## Uncharacterized protein (PP_5487), Pseudomonas putida [A0A140FW41]

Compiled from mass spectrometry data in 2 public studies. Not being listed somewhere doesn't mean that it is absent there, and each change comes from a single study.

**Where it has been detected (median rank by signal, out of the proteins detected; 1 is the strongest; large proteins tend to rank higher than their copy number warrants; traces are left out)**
- cultured cells [#1500 of 2600 (1 study)]

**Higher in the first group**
- 0.5 uM PQQ vs DMSO, start-phase culture, in Pseudomonas putida KT2440 cells: 1.5× (n=4)
- 50 uM PQQ vs DMSO, start-phase culture, in Pseudomonas putida KT2440 cells: 2.2× (n=4)